Title: Saccharomyces cerevisiae SNF1, Carbon catabolite-derepressing protein kinase [P06782]

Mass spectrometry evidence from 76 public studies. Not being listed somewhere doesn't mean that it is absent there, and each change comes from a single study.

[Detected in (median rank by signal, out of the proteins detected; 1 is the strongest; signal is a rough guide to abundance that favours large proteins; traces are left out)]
* meiotic cells [no. 860 of 2600 (1 study)]
* cultured cells [no. 980 of 3200 (69 studies, middle half 850 to 1200)]
* colonies [no. 1000 of 2500 (1 study)]

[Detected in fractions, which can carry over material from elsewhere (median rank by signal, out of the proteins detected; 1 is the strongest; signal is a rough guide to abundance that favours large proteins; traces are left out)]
* cultured cells, chromatin [no. 1100 of 4300 (2 studies, 940 to 1200)]

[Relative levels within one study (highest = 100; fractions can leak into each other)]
* fractions of cultured cells: whole 100, ER membranes, Rtn1 immunoisolation 59, carbonate-washed membranes 57, crude membranes 53
* fractions of cultured cells: cytosol 100, 1,000 g pellet 57, 78,000 g pellet 55, 12,000 g pellet 55, down to 3,000 g pellet 45

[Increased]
* 42 °C for 30 min then recovery at 25 °C vs 25 °C — soluble fraction of Saccharomyces cerevisiae cultures — 2.4x (n=3)
* 37 °C for 60 min vs 25 °C, Hsf1-depleted Msn2/4-deleted cells — Saccharomyces cerevisiae cells — 1.6x (n=3)
* Hsf1 depletion with Msn2/Msn4 deletion vs wild type, at 37 °C for 60 min — Saccharomyces cerevisiae cells — 1.6x (n=3)
* 42 °C for 30 min vs 25 °C, Hsf1-depleted Msn2/4-deleted cells — Saccharomyces cerevisiae anchor-away strain cells — 3.4x (n=3)
* ethanol vs glucose as carbon source, wild type — Saccharomyces cerevisiae cells — 1.6x (n=4)

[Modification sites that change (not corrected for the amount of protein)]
* S214 phosphorylation (P06782): nitrogen starvation vs exponential growth, wild type — Saccharomyces cerevisiae wild-type cells grown in synthetic dextrose complete medium — 1.6x higher (n=6)
* S391 phosphorylation (P06782): starvation vs exponential growth — Saccharomyces cerevisiae BY4741 cells — 42x higher (n=2)
* S413 phosphorylation (P06782): starvation vs exponential growth — Saccharomyces cerevisiae BY4741 cells — 3x lower (n=2)
* S427 phosphorylation (P06782): nitrogen starvation vs exponential growth, wild type — Saccharomyces cerevisiae wild-type cells grown in synthetic dextrose complete medium — 1.8x lower (n=6)
* S443 phosphorylation (P06782): nitrogen starvation vs exponential growth, wild type — Saccharomyces cerevisiae wild-type cells grown in synthetic dextrose complete medium — 1.7x lower (n=6)
* S632 phosphorylation (P06782): starvation vs exponential growth — Saccharomyces cerevisiae BY4741 cells — 3.9x higher (n=2)
* T210 phosphorylation (P06782): rapamycin for 1 h vs untreated, in npr1 deletion cells — Saccharomyces cerevisiae cells grown in synthetic dextrose complete medium — 1.9x lower (n=3)
* T210 phosphorylation (P06782): PKA inhibitor vs untreated, in exponential growth — Saccharomyces cerevisiae cells grown in SD medium — 3.1x higher (n=3)
* T210 phosphorylation (P06782): nitrogen starvation vs exponential growth, wild type — Saccharomyces cerevisiae wild-type cells grown in synthetic dextrose complete medium — 3.5x lower (n=6)
* T210 phosphorylation (P06782): starvation vs exponential growth — Saccharomyces cerevisiae BY4741 cells — 21x higher (n=2)